Title: Chlorocebus sabaeus Small VCP interacting protein (SVIP)

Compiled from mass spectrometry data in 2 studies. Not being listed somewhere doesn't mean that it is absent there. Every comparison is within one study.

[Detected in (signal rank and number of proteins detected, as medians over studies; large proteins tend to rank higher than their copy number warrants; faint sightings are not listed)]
Vero E6 cells | no. 2600 of 6100 (1 study)
Vero E6 cells (Chlorocebus sabaeus with Severe acute respiratory syndrome coronavirus 2) | no. 2600 of 6100 (1 study)
COS-7 cells | no. 4200 of 7900 (1 study)